Oryza sativa Os01g0783600 – ferroxidase [Q5ZAV6]

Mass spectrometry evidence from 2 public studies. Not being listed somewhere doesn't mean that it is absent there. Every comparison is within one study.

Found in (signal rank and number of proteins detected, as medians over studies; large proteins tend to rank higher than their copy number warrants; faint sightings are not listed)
  seedling | #2000 of 4200 (1 study)
  shoot | #2800 of 4300 (1 study)
  shoot (Oryza sativa with Rhizoctonia solani) | #2900 of 4300 (1 study)